== Glycine max Starch synthase, chloroplastic/amyloplastic (LOC100817424) ==

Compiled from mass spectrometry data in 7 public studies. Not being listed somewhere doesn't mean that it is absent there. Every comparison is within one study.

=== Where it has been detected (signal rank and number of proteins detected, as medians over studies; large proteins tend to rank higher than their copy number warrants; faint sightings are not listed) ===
- leaf	#260 of 1800 (2 studies, 80 to 440)
- seed	#840 of 3500 (1 study)
- miso (microbial community with Glycine max)	#580 of 1200 (1 study)
- leaf (Glycine max with Tetranychus urticae)	#510 of 840 (1 study)
- tofu	#760 of 1300 (1 study)
- root	#2200 of 5500 (1 study)
- alternative protein food	#2800 of 4300 (1 study)

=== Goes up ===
- first trifoliate leaves of soybean (Williams 82) seedlings grown hydroponically | low phosphate vs high phosphate | 2.7× (n=3)
- leaves of soybean plants (Glycine max) | Tetranychus urticae infestation (21 days) vs not infested | 4.2× (n=3)
- roots including hypocotyl of 4-day-old soybean seedlings, cultivar Enrei | flooding (2 days) vs non-flooded, in wild type | 2.3× (n=3)
- roots including hypocotyl of 4-day-old soybean seedlings, flooding-tolerant mutant line | flooding (2 days) vs non-flooded, in mutant line | 2.6× (n=3)